Cardiac troponin C (tnnc1a), Danio rerio [Q800V7]

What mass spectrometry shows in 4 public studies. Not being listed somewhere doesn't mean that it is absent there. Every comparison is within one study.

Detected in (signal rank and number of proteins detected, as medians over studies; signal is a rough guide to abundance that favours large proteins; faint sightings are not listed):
  ventricle; no. 70 of 5000 (1 study)
  atrium; no. 150 of 5300 (1 study)
  heart; no. 140 of 1200 (1 study)
  heart atrium; no. 170 of 830 (1 study)
  heart ventricle; no. 150 of 440 (1 study)

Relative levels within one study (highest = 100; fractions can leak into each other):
  fractions of heart ventricle: whole 100